Proteome of Candida glabrata reference strain ATCC 90030 planktonic cells in buffer (1 to 246 of 4435)

Candida glabrata (also called Nakaseomyces glabratus) is a yeast pathogen known for azole resistance and biofilm formation. Cells of the reference strain ATCC 90030 were grown in glucose-rich yeast extract–peptone medium, washed and held in phosphate-buffered saline, then mock-treated for six hours. These untreated cells were the controls for a study of the membrane-active surfactants alkylamidobetaine C9 and β-escin.

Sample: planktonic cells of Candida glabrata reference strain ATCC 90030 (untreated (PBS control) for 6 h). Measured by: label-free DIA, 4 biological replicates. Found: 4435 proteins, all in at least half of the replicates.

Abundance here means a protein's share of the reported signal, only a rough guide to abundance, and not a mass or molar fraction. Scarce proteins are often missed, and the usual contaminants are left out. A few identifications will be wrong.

Symbol	Protein	Abundance (ppm)	Detected in
GPD2	Glyceraldehyde-3-phosphate dehydrogenase 2	24000	4/4
ENO2	Enolase 2	22000	4/4
TEF1	Elongation factor 1-alpha	21000	4/4
CAGL0A03168g	Uncharacterized protein	17000	4/4
ADH1	alcohol dehydrogenase	17000	4/4
PGK1	Phosphoglycerate kinase	15000	4/4
PYK1	Pyruvate kinase 1	12000	4/4
AHP1	Thioredoxin domain-containing protein	12000	4/4
RPS21	Small ribosomal subunit protein eS21	11000	4/4
RPS12	40S ribosomal protein S12	9800	4/4
CAGL0E02255g	Uncharacterized protein	9600	4/4
FBA1	Fructose-bisphosphate aldolase	9500	4/4
EFB1	Elongation factor 1-beta	9300	4/4
CAGL0K06149g	40S ribosomal protein S17-B	9100	4/4
YPS3	Peptidase A1 domain-containing protein	7900	4/4
RPS28A	Small ribosomal subunit protein eS28	7400	4/4
PDC1	Pyruvate decarboxylase	7300	4/4
CAGL0J06050g	Protein YGP1	7000	4/4
CAGL0L12870g	Translationally-controlled tumor protein homolog	7000	4/4
COF1	Cofilin	6900	4/4
HTB1	Histone H2B.1	6900	4/4
TPI1	Triosephosphate isomerase	6800	4/4
CAGL0I01430g	Eukaryotic translation initiation factor 5A	6400	4/4
SSA1	Heat shock protein SSA2	6400	4/4
HTA2/HTA1	Histone H2A.2	6200	4/4
GPM1	Phosphoglycerate mutase	6200	4/4
ATP2	ATP synthase subunit beta	6100	4/4
SSB1	Ribosome-associated molecular chaperone SSB	6000	4/4
TRX2	Thioredoxin	5900	4/4
CWP1.1	Cell wall protein CWP1	5500	4/4
KAR2	Endoplasmic reticulum chaperone BiP	5300	4/4
HSP60	Heat shock protein 60, mitochondrial	5300	4/4
SOD1	Superoxide dismutase [Cu-Zn]	4900	4/4
CAGL0G06490g	40S ribosomal protein S7	4800	4/4
CAGL0I05874g	glycerol-1-phosphatase	4700	4/4
CAGL0J00737g	40S ribosomal protein S27	4600	4/4
CAGL0K04125g	ACB domain-containing protein	4500	4/4
CPR1	Peptidyl-prolyl cis-trans isomerase	4400	4/4
SCW4	Family 17 glucosidase SCW4	4300	4/4
CAGL0J06380g	ATPase inhibitor, mitochondrial	4200	4/4
CAGL0H00462g	Small ribosomal subunit protein uS7 domain-containing protein	4100	4/4
CAGL0J03234g	40S ribosomal protein S24	4100	4/4
CAGL0M03861g	Large ribosomal subunit protein uL23	4100	4/4
CAGL0H02101g	Ribosome maturation protein SDO1/SBDS N-terminal domain-containing protein	4100	4/4
LSP1	Sphingolipid long chain base-responsive protein LSP1	4000	4/4
CAGL0J05434g	Tropomyosin-1	4000	4/4
CAGL0J11220g	Small ribosomal subunit protein uS3	4000	4/4
CAGL0L08118g	40S ribosomal protein S14	4000	4/4
CAGL0M11000g	Uncharacterized protein	3900	4/4
CAGL0B04257g	L2	3900	4/4
CAGL0K03135g	Small ribosomal subunit protein uS10	3800	4/4
CAGL0F09031g	40S ribosomal protein S4	3800	4/4
CAGL0A04521g	40S ribosomal protein S8	3800	4/4
CAGL0L06886g	60S ribosomal protein L13	3800	4/4
RPS0	Small ribosomal subunit protein uS2	3700	4/4
RPL31	Large ribosomal subunit protein eL31	3700	4/4
BMH1(B)	14-3-3 domain-containing protein	3600	4/4
TIF1	ATP-dependent RNA helicase eIF4A	3600	4/4
TIR1	Cold shock-induced protein TIR1	3600	4/4
IPP1	Inorganic pyrophosphatase	3500	4/4
CAGL0G03575g	L17A	3500	4/4
CAGL0E01991g	S16a	3500	4/4
CAGL0G07271g	thioredoxin-dependent peroxiredoxin	3400	4/4
CAGL0F01045g	40S ribosomal protein S15	3400	4/4
CAGL0A00979g	Large ribosomal subunit protein eL38	3400	4/4
RPS6A	Small ribosomal subunit protein eS6	3200	4/4
RPL30	Large ribosomal subunit protein eL30	3200	4/4
GAS2	1,3-beta-glucanosyltransferase	3200	4/4
PST2	Flavodoxin-like domain-containing protein	3200	4/4
SAM2	S-adenosylmethionine synthase	3100	4/4
EFT1	Elongation factor 2	3100	4/4
CAGL0F02937g	L15	3100	4/4
CAGL0G01078g	L33	3000	4/4
CAGL0G08173g	Ubiquitin-like domain-containing protein	3000	4/4
PST3	Flavodoxin-like domain-containing protein	3000	4/4
ATP1	ATP synthase subunit alpha	2900	4/4
CAGL0H08541g	HMG box domain-containing protein	2900	4/4
RPL11	Large ribosomal subunit protein uL5	2800	4/4
HSP10	10 kDa heat shock protein, mitochondrial	2800	4/4
CAGL0J09086g	60S ribosomal protein L35-B	2700	4/4
EGD2	Nascent polypeptide-associated complex subunit alpha	2700	4/4
CAGL0M12188g	Glycine cleavage system H protein	2700	4/4
GLK1	Phosphotransferase	2700	4/4
TAL1	Transaldolase	2600	4/4
CAGL0K07414g	60S ribosomal protein L20	2600	4/4
CAGL0L11462g	60S ribosomal protein L6	2500	4/4
RPP0	60S acidic ribosomal protein P0	2500	4/4
CAGL0G07227g	40S ribosomal protein S18-B	2500	4/4
GND1	6-phosphogluconate dehydrogenase, decarboxylating	2500	4/4
CAGL0A04829g	Phosphotransferase	2400	4/4
CAGL0M11104g	Protein transport protein SSS1	2400	4/4
CAGL0I03322g	Heat shock protein SSC1, mitochondrial	2300	4/4
INO1	Inositol-3-phosphate synthase	2300	4/4
CAGL0M10241g	Uncharacterized protein	2300	4/4
ACT1	Actin	2300	4/4
RPL28	60S ribosomal protein L28	2200	4/4
SPG4	Stationary phase protein 4	2200	4/4
RPS29	Small ribosomal subunit protein uS14	2200	4/4
BMH1(A)	14-3-3 domain-containing protein	2200	4/4
CAGL0L08110g	Large ribosomal subunit protein eL39	2200	3/4
PIL1	Sphingolipid long chain base-responsive protein PIL1	2200	4/4
CAGL0E00869g	Hyaluronan/mRNA-binding protein domain-containing protein	2200	4/4
RPS16	Small ribosomal subunit protein uS9	2200	4/4
PMA1	Plasma membrane ATPase	2200	4/4
CAGL0F07073g	Small ribosomal subunit protein uS5	2100	4/4
PCK1	Phosphoenolpyruvate carboxykinase (ATP)	2100	4/4
CAGL0G01738g	Sphingolipid long chain base-responsive protein PIL1	2100	4/4
CAGL0D02090g	Uncharacterized protein	2100	4/4
PGI1	Glucose-6-phosphate isomerase	2000	4/4
CAGL0F04213g	ADP/ATP translocase	2000	4/4
RPL32	Large ribosomal subunit protein eL32	2000	4/4
ICL1	Isocitrate lyase	1900	4/4
CAGL0G00220g	glucan 1,3-beta-glucosidase	1900	4/4
ECM33	Cell wall protein ECM33	1900	4/4
CAGL0F08745g	Hyaluronan/mRNA-binding protein domain-containing protein	1900	4/4
HHT1	Histone H3	1800	4/4
CAGL0M08118g	YL17	1800	4/4
CAGL0K12826g	Uncharacterized protein	1800	4/4
HSC82	Histidine kinase/HSP90-like ATPase domain-containing protein	1800	4/4
RPS1	Small ribosomal subunit protein eS1	1800	4/4
ALD4	Aldehyde dehydrogenase domain-containing protein	1800	4/4
CAGL0A01111g	ATP synthase subunit epsilon, mitochondrial	1800	4/4
ACS1	Acetyl-coenzyme A synthetase 1	1800	4/4
CAGL0G05027g	Small ribosomal subunit protein uS15 N-terminal domain-containing protein	1800	4/4
TKL1	Transketolase	1800	4/4
CAGL0K02123g	40S ribosomal protein S26	1700	4/4
HHF1	Histone H4	1700	4/4
CAGL0K05813g	Glutaredoxin domain-containing protein	1700	4/4
CAGL0L05676g	Pyrimidine-specific carbamoyl phosphate synthase-aspartate carbamoyl transferase	1700	4/4
CAGL0E03938g	60S ribosomal protein L8	1700	4/4
CAGL0E03960g	RRM domain-containing protein	1700	4/4
FPR1	FK506-binding protein 1	1700	4/4
EGD1	Nascent polypeptide-associated complex subunit beta	1700	4/4
CAGL0K11572g	CS domain-containing protein	1600	4/4
PDI1	Protein disulfide-isomerase	1600	4/4
HBN1	Nitroreductase domain-containing protein	1600	4/4
RPL9B	L8	1600	4/4
CAGL0K06567g	60S ribosomal protein L27	1500	4/4
GCY1	NADP-dependent oxidoreductase domain-containing protein	1500	4/4
ACO1	Aconitate hydratase, mitochondrial	1500	4/4
CAGL0F01683g	L1c	1500	4/4
CAGL0K10906g	60S ribosomal protein L36	1500	4/4
CAGL0E01705g	Malate dehydrogenase	1500	4/4
CAGL0J09900g	Mitochondrial outer membrane protein porin 1	1500	4/4
RPL2	Large ribosomal subunit protein uL2	1500	4/4
QCR2	Cytochrome b-c1 complex subunit 2, mitochondrial	1500	4/4
CAGL0M05665g	Protease B inhibitor 2	1500	4/4
CAGL0G05269g	Protein FMP16, mitochondrial	1500	4/4
CAGL0J10186g	Acetyltransferase component of pyruvate dehydrogenase complex	1500	4/4
CAGL0K06281g	Guanylate kinase	1400	4/4
CAGL0K05731g	Ubiquitin-like domain-containing protein	1400	4/4
TEF3	Elongation factor 3	1400	4/4
CAGL0M13277g	Nucleoside diphosphate kinase	1400	4/4
CAGL0H09416g	AAA+ ATPase domain-containing protein	1400	4/4
RIP1	Cytochrome b-c1 complex subunit Rieske, mitochondrial	1300	4/4
CAGL0J10406g	tRNA-binding domain-containing protein	1300	4/4
CAGL0I08833g	Clathrin light chain	1300	4/4
CAGL0C04301g	RanBD1 domain-containing protein	1300	4/4
PLB2	Lysophospholipase 2	1300	4/4
CAGL0M04873g	Plectin/eS10 N-terminal domain-containing protein	1300	4/4
RPL16A	L21	1300	4/4
CAGL0K06831g	Pyruvate dehydrogenase E1 component subunit beta	1300	4/4
CIT1	Citrate synthase	1300	4/4
CAGL0A04433g	Thioredoxin domain-containing protein	1300	4/4
PAB1	Polyadenylate-binding protein, cytoplasmic and nuclear	1200	4/4
CAGL0H08844g	Stress protein DDR48	1200	4/4
SSA3	Uncharacterized protein	1200	4/4
PMI1	Mannose-6-phosphate isomerase	1200	4/4
CAGL0B01100g	Carboxypeptidase Y inhibitor	1200	4/4
CAGL0M06501g	RP21	1200	4/4
GSP1	GTP-binding nuclear protein GSP1/Ran	1200	4/4
CAGL0M02695g	Large ribosomal subunit protein uL18 C-terminal eukaryotes domain-containing protein	1100	4/4
CAGL0A03366g	MGS-like domain-containing protein	1100	4/4
KGD2	dihydrolipoyllysine-residue succinyltransferase	1100	4/4
CAGL0C02035g	Peptidase M20 dimerisation domain-containing protein	1100	4/4
CAGL0I01496g	Heat shock protein SSC1, mitochondrial	1100	4/4
CAGL0K06033g	Translation machinery-associated protein 7	1100	4/4
CAGL0L08068g	Single-stranded DNA-binding protein	1100	4/4
CAGL0I07139g	Succinate--CoA ligase	1100	4/4
IRC15	Dihydrolipoyl dehydrogenase	1100	4/4
CAGL0A03278g	L23	1100	4/4
ERG10	Acetyl-CoA acetyltransferase	1100	4/4
TIF6	Eukaryotic translation initiation factor 6	1100	4/4
CAGL0J07678g	SUI1 domain-containing protein	1100	4/4
MDH1	Malate dehydrogenase	1100	4/4
SHM2	Serine hydroxymethyltransferase, cytosolic	1100	4/4
SSE1	Heat shock protein homolog SSE1	1000	4/4
SAH1	Adenosylhomocysteinase	1000	4/4
GLO1	Lactoylglutathione lyase	1000	4/4
PST1	Cell wall protein ECM33	1000	4/4
RPL7	Large ribosomal subunit protein uL30	1000	4/4
RGI2	Respiratory growth induced protein 2	1000	4/4
CAGL0H01815g	BHLH domain-containing protein	1000	4/4
SPE3	PABS domain-containing protein	990	4/4
PEP4	Aspartate protease	990	4/4
RRF1	Ribosome-recycling factor, mitochondrial	990	4/4
HSP31	D-lactate dehydratase	980	4/4
CAGL0I10516g	Uncharacterized protein	980	4/4
GAS5	1,3-beta-glucanosyltransferase	980	4/4
MET6	5-methyltetrahydropteroyltriglutamate--homocysteine S-methyltransferase	980	4/4
CAGL0L01485g	Glucose-signaling factor 2	970	4/4
RPS11B	RP41	970	4/4
ILV5	Ketol-acid reductoisomerase, mitochondrial	970	4/4
CAGL0K10780g	Inosine-5'-monophosphate dehydrogenase	950	4/4
CAGL0M06523g	60S ribosomal protein L21-A	940	4/4
SAM1	S-adenosylmethionine synthase	930	4/4
SEC53	Phosphomannomutase	930	4/4
CAGL0H04763g	RRM domain-containing protein	930	4/4
HTZ1	Histone H2A	920	4/4
CDC48	Cell division control protein 48	920	4/4
CAGL0L05148g	Elongation factor 1-gamma 1	910	4/4
RPS22	Small ribosomal subunit protein uS8	910	4/4
RPL3	Large ribosomal subunit protein uL3	910	4/4
ATH1	alpha,alpha-trehalase	900	4/4
CAGL0I02574g	NADH:flavin oxidoreductase/NADH oxidase N-terminal domain-containing protein	890	4/4
PDR13	Ribosome-associated complex subunit SSZ1	890	4/4
CAGL0E02013g	RP28	880	4/4
CAGL0G07623g	Peptide hydrolase	880	4/4
CAGL0J11550g	Uncharacterized protein	880	4/4
CAGL0C01947g	glutamate--tRNA ligase	870	4/4
CAGL0J02640g	Chromatin structure-remodeling complex protein RSC8	870	4/4
YPS9	Peptidase A1 domain-containing protein	870	4/4
CAGL0B03619g	Cerevisin	870	4/4
ACH1	Acetyl-CoA hydrolase	860	4/4
RPL24	Large ribosomal subunit protein eL24	850	4/4
CAGL0I10406g	Proteasome alpha-type subunits domain-containing protein	850	4/4
CAGL0A01045g	fumarate hydratase	840	4/4
RPL10A	Large ribosomal subunit protein uL1	840	4/4
IDH1	Isocitrate dehydrogenase	830	4/4
TRR1	Thioredoxin reductase	820	4/4
CAGL0M12386g	Protein MMF1, mitochondrial	820	4/4
UGP1	UTP--glucose-1-phosphate uridylyltransferase	810	4/4
ATP5	ATP synthase subunit 5, mitochondrial	800	4/4
CAGL0K12100g	coproporphyrinogen oxidase	800	4/4
CAGL0F04565g	Cytochrome b-c1 complex subunit 1, mitochondrial	790	4/4
PFY1	Profilin	790	4/4
TIF45	Eukaryotic translation initiation factor 4E	790	4/4
CAGL0M12408g	60S ribosomal protein L34-B	780	4/4
CAGL0H08195g	STI1 domain-containing protein	780	4/4
CAGL0M13651g	Carboxypeptidase	780	4/4
IDP1	Isocitrate dehydrogenase	780	4/4
LIA1	Deoxyhypusine hydroxylase	770	4/4
ATP3	ATP synthase subunit gamma	760	4/4
CYC1	Cytochrome c	750	4/4
CTA1	Catalase	750	4/4
CAGL0K00297g	SAC domain-containing protein	730	4/4

Glycolytic enzymes such as glyceraldehyde-3-phosphate dehydrogenase, enolase, phosphoglycerate kinase and pyruvate kinase lead the list, along with elongation factor 1-alpha, alcohol dehydrogenase and many ribosomal proteins. Cell wall proteins such as CWP1 and SCW4 and the aspartyl protease YPS3 also rank high. The cells had spent a long period in buffer without nutrients before harvest, which may shape their metabolic state.